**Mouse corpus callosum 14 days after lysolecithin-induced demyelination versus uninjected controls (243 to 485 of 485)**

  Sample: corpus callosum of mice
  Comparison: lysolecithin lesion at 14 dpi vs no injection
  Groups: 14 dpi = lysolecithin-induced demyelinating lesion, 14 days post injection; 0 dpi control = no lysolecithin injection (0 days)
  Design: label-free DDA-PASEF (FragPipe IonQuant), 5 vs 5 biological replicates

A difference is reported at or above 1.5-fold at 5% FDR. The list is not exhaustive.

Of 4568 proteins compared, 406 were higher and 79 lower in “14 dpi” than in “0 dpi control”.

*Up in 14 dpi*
Hmgb2 (High mobility group protein B2): 2.4-fold, q=3e-05; Crip1 (Cysteine-rich protein 1): 2.4-fold, q=7e-05; Snap23 (Synaptosomal-associated protein 23): 2.4-fold, q=0.0006; Tln1 (Talin-1): 2.4-fold, q=8e-08; Sqor (Sulfide:quinone oxidoreductase, mitochondrial): 2.3-fold, q=2e-07; Rplp2 (Large ribosomal subunit protein P2): 2.3-fold, q=8e-05; Hm13 (Signal peptide peptidase): 2.3-fold, q=0.007; Rbp1 (Retinol-binding protein 1): 2.3-fold, q=2e-06; Lamp2 (Lysosome-associated membrane glycoprotein 2): 2.3-fold, q=2e-07; Ehd4 (EH domain-containing protein 4): 2.3-fold, q=6e-08; Wasf2 (Actin-binding protein WASF2): 2.3-fold, q=2e-06; Hnrnpc (Heterogeneous nuclear ribonucleoproteins C1/C2): 2.3-fold, q=0.0001; Mapk14 (Mitogen-activated protein kinase 14): 2.3-fold, q=5e-05.
Cryzl2 (Quinone oxidoreductase-like protein 2): 2.3-fold, q=2e-07; Pdia4 (Protein disulfide-isomerase A4): 2.2-fold, q=2e-08; Man2b1 (Lysosomal alpha-mannosidase): 2.2-fold, q=2e-06; Jpt2 (Jupiter microtubule associated homolog 2): 2.2-fold, q=0.0009; P4ha1 (Prolyl 4-hydroxylase subunit alpha-1): 2.2-fold, q=0.002; Itsn2 (Intersectin-2): 2.2-fold, q=0.003; Myh9 (Myosin-9): 2.2-fold, q=1e-05; Tpp1 (Tripeptidyl-peptidase 1): 2.2-fold, q=3e-08; Daglb (Diacylglycerol lipase-beta): 2.2-fold, q=1e-06; Plxnb2 (Plexin-B2): 2.2-fold, q=6e-08; Rps8 (Small ribosomal subunit protein eS8): 2.1-fold, q=0.002; Tor1aip1 (Torsin-1A-interacting protein 1): 2.1-fold, q=5e-05; Ezr (Ezrin): 2.1-fold, q=2e-08.
Itgb1 (Integrin beta-1): 2.1-fold, q=3e-07; Stk38 (Serine/threonine-protein kinase 38): 2.1-fold, q=0.0003; Npm1 (Nucleophosmin): 2.1-fold, q=5e-07; Pcna (Proliferating cell nuclear antigen): 2.1-fold, q=2e-05; Stat3 (Signal transducer and activator of transcription 3): 2.1-fold, q=2e-08; Hspb1 (Heat shock protein beta-1): 2.1-fold, q=0.004; Jak1 (Tyrosine-protein kinase JAK1): 2.1-fold, q=0.006; Acox3 (Peroxisomal acyl-coenzyme A oxidase 3): 2.1-fold, q=2e-06; Pygl (Glycogen phosphorylase, liver form): 2.1-fold, q=9e-07; Ap3b1 (AP-3 complex subunit beta-1): 2.1-fold, q=2e-05; Lamp1 (Lysosome-associated membrane glycoprotein 1): 2.1-fold, q=6e-08; Lpcat3 (Lysophospholipid acyltransferase 5): 2.1-fold, q=0.0001; Clu (Clusterin): 2-fold, q=5e-08.
Ybx1 (Y-box-binding protein 1): 2-fold, q=1e-05; Rpl12 (Large ribosomal subunit protein uL11): 2-fold, q=1e-05; Rcn2 (Reticulocalbin-2): 2-fold, q=2e-06; Rplp1 (Large ribosomal subunit protein P1): 2-fold, q=3e-06; Anpep (Aminopeptidase N): 2-fold, q=3e-05; Serpina1c (Alpha-1-antitrypsin 1-3): 2-fold, q=0.02; Dhx9 (ATP-dependent RNA helicase A): 2-fold, q=0.001; Ppp1r14b (Protein phosphatase 1 regulatory subunit 14B): 2-fold, q=0.0008; Gpc1 (Glypican-1): 2-fold, q=4e-06; Itih3 (Inter-alpha-trypsin inhibitor heavy chain H3): 2-fold, q=0.02; Ephx1 (Epoxide hydrolase 1): 2-fold, q=9e-07; Arsb (Arylsulfatase B): 2-fold, q=6e-08; Pdlim5 (PDZ and LIM domain protein 5): 2-fold, q=9e-07.
Msi1 (RNA-binding protein Musashi homolog 1): 2-fold, q=0.0001; Crybb1 (Beta-crystallin B1): 2-fold, q=6e-05; Vwa5a (von Willebrand factor A domain-containing protein 5A): 2-fold, q=6e-08; Sdf2l1 (Stromal cell-derived factor 2-like protein 1): 2-fold, q=8e-05; Ampd3 (AMP deaminase 3): 2-fold, q=7e-07; Necap2 (Adaptin ear-binding coat-associated protein 2): 2-fold, q=1e-05; Farp1 (FERM, ARHGEF and pleckstrin domain-containing protein 1): 2-fold, q=1e-05; P2ry12 (P2Y purinoceptor 12): 2-fold, q=8e-06; Arrb2 (Beta-arrestin-2): 1.9-fold, q=1e-05; Ivns1abp (Influenza virus NS1A-binding protein homolog): 1.9-fold, q=8e-05; Rpl29 (Large ribosomal subunit protein eL29): 1.9-fold, q=0.002; Aldh1l1 (Cytosolic 10-formyltetrahydrofolate dehydrogenase): 1.9-fold, q=4e-08; Entpd2 (Ectonucleoside triphosphate diphosphohydrolase 2): 1.9-fold, q=0.0001.
Thrap3 (Thyroid hormone receptor-associated protein 3): 1.9-fold, q=0.0002; Anxa5 (Annexin A5): 1.9-fold, q=2e-07; Slc12a4 (Solute carrier family 12 member 4): 1.9-fold, q=0.0003; Lman1 (Protein ERGIC-53): 1.9-fold, q=5e-06; Prex1 (Phosphatidylinositol 3,4,5-trisphosphate-dependent Rac exchanger 1 protein): 1.9-fold, q=6e-07; Ranbp2 (E3 SUMO-protein ligase RanBP2): 1.9-fold, q=2e-05; Evl (Ena/VASP-like protein): 1.9-fold, q=6e-06; Ppt1 (Palmitoyl-protein thioesterase 1): 1.9-fold, q=2e-06; Gfpt1 (Glutamine--fructose-6-phosphate aminotransferase [isomerizing] 1): 1.9-fold, q=5e-05; Clcn7 (H(+)/Cl(-) exchange transporter 7): 1.9-fold, q=1e-05; Acads (Short-chain specific acyl-CoA dehydrogenase, mitochondrial): 1.9-fold, q=7e-08; Serpina3k (Serine protease inhibitor A3K): 1.9-fold, q=0.01; Tpm4 (Tropomyosin alpha-4 chain): 1.9-fold, q=1e-06.
Gusb (Beta-glucuronidase): 1.8-fold, q=0.0001; Irf3 (Interferon regulatory factor 3): 1.8-fold, q=0.004; Raver1 (Ribonucleoprotein PTB-binding 1): 1.8-fold, q=0.0001; Dbi (Acyl-CoA-binding protein): 1.8-fold, q=2e-07; Lims1 (LIM and senescent cell antigen-like-containing domain protein 1): 1.8-fold, q=2e-07; Rpl27a (Large ribosomal subunit protein uL15): 1.8-fold, q=0.04; Lpp (Lipoma-preferred partner homolog): 1.8-fold, q=0.0008; Pon2 (Serum paraoxonase/arylesterase 2): 1.8-fold, q=1e-06; Sdf4 (45 kDa calcium-binding protein): 1.8-fold, q=0.0001; Edc3 (Enhancer of mRNA-decapping protein 3): 1.8-fold, q=0.001; Hnrnpf (Heterogeneous nuclear ribonucleoprotein F): 1.8-fold, q=1e-06; Sorbs1 (Sorbin and SH3 domain-containing protein 1): 1.8-fold, q=1e-06; Mvp (Major vault protein): 1.8-fold, q=0.0001.
Spcs3 (Signal peptidase complex subunit 3): 1.8-fold, q=0.0001; Vps41 (Vacuolar protein sorting-associated protein 41 homolog): 1.8-fold, q=6e-05; Cad (Multifunctional protein CAD): 1.8-fold, q=8e-05; Aprt (Adenine phosphoribosyltransferase): 1.8-fold, q=8e-06; Pter (N-acetyltaurine hydrolase): 1.8-fold, q=0.001; Hdac1 (Histone deacetylase 1): 1.8-fold, q=9e-07; Tgm2 (Protein-glutamine gamma-glutamyltransferase 2): 1.8-fold, q=1e-05; Plec (Plectin): 1.8-fold, q=7e-08; Ppp1r9b (Neurabin-2): 1.8-fold, q=7e-05; Cmpk2 (UMP-CMP kinase 2, mitochondrial): 1.8-fold, q=1e-06; Capza1 (F-actin-capping protein subunit alpha-1): 1.8-fold, q=2e-05; Cpt1a (Carnitine O-palmitoyltransferase 1, liver isoform): 1.8-fold, q=6e-08; Aqp4 (Aquaporin-4): 1.8-fold, q=0.0002.
Q9CYS6 (Uncharacterized protein C2orf72 homolog): 1.8-fold, q=7e-06; Ptpn12 (Tyrosine-protein phosphatase non-receptor type 12): 1.8-fold, q=0.002; Mob1b (MOB kinase activator 1B): 1.8-fold, q=5e-05; As3mt (Arsenite methyltransferase): 1.8-fold, q=3e-07; Plcb3 (1-phosphatidylinositol 4,5-bisphosphate phosphodiesterase beta-3): 1.7-fold, q=3e-05; Scarb2 (Lysosome membrane protein 2): 1.7-fold, q=7e-06; Erp29 (Endoplasmic reticulum resident protein 29): 1.7-fold, q=8e-05; Naga (Alpha-N-acetylgalactosaminidase): 1.7-fold, q=1e-06; Tmsb4x (Thymosin beta-4): 1.7-fold, q=1e-05; Pdia6 (Protein disulfide-isomerase A6): 1.7-fold, q=5e-07; Arhgap25 (Rho GTPase-activating protein 25): 1.7-fold, q=6e-06; Fxyd1 (Phospholemman): 1.7-fold, q=0.002; H1-3 (Histone H1.3): 1.7-fold, q=9e-05.
Slc12a9 (Solute carrier family 12 member 9): 1.7-fold, q=0.0002; Pdlim2 (PDZ and LIM domain protein 2): 1.7-fold, q=0.002; Kif13a (Kinesin-like protein KIF13A): 1.7-fold, q=2e-05; Nucb2 (Nucleobindin-2): 1.7-fold, q=7e-05; Rcn1 (Reticulocalbin-1): 1.7-fold, q=9e-05; Pla2g15 (Lysosomal phospholipase A and acyltransferase): 1.7-fold, q=0.001; Asah1 (Acid ceramidase): 1.7-fold, q=6e-08; Ilk (Scaffold protein ILK): 1.7-fold, q=7e-08; Rps15a (Small ribosomal subunit protein uS8): 1.7-fold, q=1e-05; Ssr1 (Translocon-associated protein subunit alpha): 1.7-fold, q=0.005; Rassf2 (Ras association domain-containing protein 2): 1.7-fold, q=0.0002; Slc16a1 (Monocarboxylate transporter 1): 1.7-fold, q=5e-07; Plxdc2 (Plexin domain-containing protein 2): 1.7-fold, q=2e-05.
Psap (Prosaposin): 1.7-fold, q=2e-06; Oat (Ornithine aminotransferase, mitochondrial): 1.7-fold, q=3e-07; Adhfe1 (Hydroxyacid-oxoacid transhydrogenase, mitochondrial): 1.7-fold, q=4e-05; Slc25a18 (Mitochondrial glutamate carrier 2): 1.7-fold, q=8e-05; Scpep1 (Retinoid-inducible serine carboxypeptidase): 1.7-fold, q=2e-05; Bax (Apoptosis regulator BAX): 1.7-fold, q=1e-06; Npc1 (NPC intracellular cholesterol transporter 1): 1.7-fold, q=0.005; Flnb (Filamin-B): 1.7-fold, q=5e-06; Amt (Aminomethyltransferase, mitochondrial): 1.7-fold, q=0.0003; Ccdc90b (Coiled-coil domain-containing protein 90B, mitochondrial): 1.7-fold, q=0.0002; Gpx1 (Glutathione peroxidase 1): 1.7-fold, q=6e-06; Rsu1 (Ras suppressor protein 1): 1.7-fold, q=2e-06; Anp32b (Acidic leucine-rich nuclear phosphoprotein 32 family member B): 1.7-fold, q=9e-05.
Idh2 (Isocitrate dehydrogenase [NADP], mitochondrial): 1.7-fold, q=2e-06; Cavin1 (Caveolae-associated protein 1): 1.7-fold, q=2e-06; Tst (Thiosulfate sulfurtransferase): 1.7-fold, q=3e-05; Crebbp (Histone lysine acetyltransferase CREBBP): 1.7-fold, q=0.01; Pgm2 (Phosphopentomutase): 1.6-fold, q=1e-05; Pdia3 (Protein disulfide-isomerase A3): 1.6-fold, q=2e-06; Dock7 (Dedicator of cytokinesis protein 7): 1.6-fold, q=8e-05; Hnrnpul1 (Heterogeneous nuclear ribonucleoprotein U-like protein 1): 1.6-fold, q=2e-06; Crot (Peroxisomal carnitine O-octanoyltransferase): 1.6-fold, q=0.0002; Tmem43 (Transmembrane protein 43): 1.6-fold, q=7e-05; Ckap4 (Cytoskeleton-associated protein 4): 1.6-fold, q=7e-06; Dag1 (Dystroglycan 1): 1.6-fold, q=2e-05; Irf2bp2 (Interferon regulatory factor 2-binding protein 2): 1.6-fold, q=0.006.
Lamtor5 (Ragulator complex protein LAMTOR5): 1.6-fold, q=3e-05; Rps14 (Small ribosomal subunit protein uS11): 1.6-fold, q=0.0003; Itpr2 (Inositol 1,4,5-trisphosphate-gated calcium channel ITPR2): 1.6-fold, q=0.002; Gpc4 (Glypican-4): 1.6-fold, q=0.01; Ppib (Peptidyl-prolyl cis-trans isomerase B): 1.6-fold, q=3e-05; Golph3l (Golgi phosphoprotein 3-like): 1.6-fold, q=0.006; Fen1 (Flap endonuclease 1): 1.6-fold, q=0.0008; Cybc1 (Cytochrome b-245 chaperone 1): 1.6-fold, q=0.002; Gns (N-acetylglucosamine-6-sulfatase): 1.6-fold, q=5e-05; Tcof1 (Treacle protein): 1.6-fold, q=0.0002; Arhgap12 (Rho GTPase-activating protein 12): 1.6-fold, q=0.0003; Kpna2 (Importin subunit alpha-1): 1.6-fold, q=0.04; Actl6a (Actin-like protein 6A): 1.6-fold, q=0.0002.
Gstt3 (Glutathione S-transferase theta-3): 1.6-fold, q=6e-05; Abhd12 (Lysophosphatidylserine lipase ABHD12): 1.6-fold, q=7e-06; Cpne3 (Copine-3): 1.6-fold, q=0.001; Galk2 (N-acetylgalactosamine kinase): 1.6-fold, q=2e-07; Lrpap1 (Alpha-2-macroglobulin receptor-associated protein): 1.6-fold, q=6e-06; Sec61a1 (Protein transport protein Sec61 subunit alpha isoform 1): 1.6-fold, q=0.0001; Bag1 (BAG family molecular chaperone regulator 1): 1.6-fold, q=0.0003; Nek7 (Serine/threonine-protein kinase Nek7): 1.6-fold, q=0.001; Amdhd2 (N-acetylglucosamine-6-phosphate deacetylase): 1.6-fold, q=2e-06; Hsp90b1 (Endoplasmin): 1.6-fold, q=2e-07; Plgrkt (Plasminogen receptor (KT)): 1.6-fold, q=0.0001; Cyfip1 (Cytoplasmic FMR1-interacting protein 1): 1.6-fold, q=8e-07; Myl6 (Myosin light polypeptide 6): 1.6-fold, q=3e-05.
Matn4 (Matrilin-4): 1.6-fold, q=0.006; Lmnb1 (Lamin-B1): 1.6-fold, q=0.0002; Limd2 (LIM domain-containing protein 2): 1.6-fold, q=9e-06; Cyb5r3 (NADH-cytochrome b5 reductase 3): 1.6-fold, q=7e-07; Rabep2 (Rab GTPase-binding effector protein 2): 1.6-fold, q=0.01; Pkn1 (Serine/threonine-protein kinase N1): 1.6-fold, q=0.0009; Suclg2 (Succinate--CoA ligase [GDP-forming] subunit beta, mitochondrial): 1.6-fold, q=5e-06; Suox (Sulfite oxidase, mitochondrial): 1.6-fold, q=4e-05; Cd151 (CD151 antigen): 1.6-fold, q=9e-05; Nup107 (Nuclear pore complex protein Nup107): 1.6-fold, q=0.01; Ankrd44 (Serine/threonine-protein phosphatase 6 regulatory ankyrin repeat subunit B): 1.6-fold, q=0.01; Hopx (Homeodomain-only protein): 1.6-fold, q=0.003; Creld2 (Protein disulfide isomerase Creld2): 1.6-fold, q=0.0002.
Fkbp5 (Peptidyl-prolyl cis-trans isomerase FKBP5): 1.6-fold, q=0.001; Tmem50b (Transmembrane protein 50B): 1.6-fold, q=0.03; Lamtor3 (Ragulator complex protein LAMTOR3): 1.6-fold, q=2e-05; Vcl (Vinculin): 1.6-fold, q=1e-06; Tbc1d10b (TBC1 domain family member 10B): 1.6-fold, q=0.03; Ptpn1 (Tyrosine-protein phosphatase non-receptor type 1): 1.6-fold, q=0.0002; Hs1bp3 (HCLS1-binding protein 3): 1.6-fold, q=2e-05; Lamtor1 (Ragulator complex protein LAMTOR1): 1.5-fold, q=8e-05; Camk2d (Calcium/calmodulin-dependent protein kinase type II subunit delta): 1.5-fold, q=0.01; Cpt2 (Carnitine O-palmitoyltransferase 2, mitochondrial): 1.5-fold, q=1e-06; Chgb (Secretogranin-1): 1.5-fold, q=3e-05; Hexim1 (Protein HEXIM1): 1.5-fold, q=0.03; Calr (Calreticulin): 1.5-fold, q=3e-06.
P4hb (Protein disulfide-isomerase): 1.5-fold, q=2e-06; Stt3a (Dolichyl-diphosphooligosaccharide--protein glycosyltransferase subunit STT3A): 1.5-fold, q=9e-06; Acsbg1 (Long-chain-fatty-acid--CoA ligase ACSBG1): 1.5-fold, q=2e-06; Parva (Alpha-parvin): 1.5-fold, q=2e-05; Mlec (Malectin): 1.5-fold, q=4e-06; Cav1 (Caveolin-1): 1.5-fold, q=0.004; Rps6ka1 (Ribosomal protein S6 kinase alpha-1): 1.5-fold, q=4e-05; Acox1 (Peroxisomal acyl-coenzyme A oxidase 1): 1.5-fold, q=1e-05; Rpl5 (Large ribosomal subunit protein uL18): 1.5-fold, q=4e-05; Fkbp15 (FK506-binding protein 15): 1.5-fold, q=4e-06; Snx9 (Sorting nexin-9): 1.5-fold, q=0.0009; Cndp2 (Cytosolic non-specific dipeptidase): 1.5-fold, q=4e-06; Arhgef1 (Rho guanine nucleotide exchange factor 1): 1.5-fold, q=0.0003.
Alg5 (Dolichyl-phosphate beta-glucosyltransferase): 1.5-fold, q=0.003; Rps11 (Small ribosomal subunit protein uS17): 1.5-fold, q=8e-05; Akr1b8 (Aldose reductase-related protein 2): 1.5-fold, q=0.0002; Gfra1 (GDNF family receptor alpha-1): 1.5-fold, q=0.001; Dglucy (D-glutamate cyclase, mitochondrial): 1.5-fold, q=3e-05; Atox1 (Copper transport protein ATOX1): 1.5-fold, q=9e-05; Pxn (Paxillin): 1.5-fold, q=9e-05; Cttnbp2nl (CTTNBP2 N-terminal-like protein): 1.5-fold, q=0.03; Tjp1 (Tight junction protein 1): 1.5-fold, q=3e-05; Pgd (6-phosphogluconate dehydrogenase, decarboxylating): 1.5-fold, q=9e-06; Csk (Tyrosine-protein kinase CSK): 1.5-fold, q=2e-06; Osbpl11 (Oxysterol-binding protein-related protein 11): 1.5-fold, q=0.0009; Calu (Calumenin): 1.5-fold, q=5e-05.
Lpcat1 (Lysophosphatidylcholine acyltransferase 1): 1.5-fold, q=0.0001; Arvcf (Splicing regulator ARVCF): 1.5-fold, q=0.0001; Clcn6 (H(+)/Cl(-) exchange transporter 6): 1.5-fold, q=2e-05; Txndc5 (Thioredoxin domain-containing protein 5): 1.5-fold, q=6e-05; Mbnl1 (Muscleblind-like protein 1): 1.5-fold, q=0.0001; Niban2 (Protein Niban 2): 1.5-fold, q=2e-05; Hadhb (Trifunctional enzyme subunit beta, mitochondrial): 1.5-fold, q=4e-07; Rps3 (Small ribosomal subunit protein uS3): 1.5-fold, q=0.002; Q91V76 (Ester hydrolase C11orf54 homolog): 1.5-fold, q=0.0002.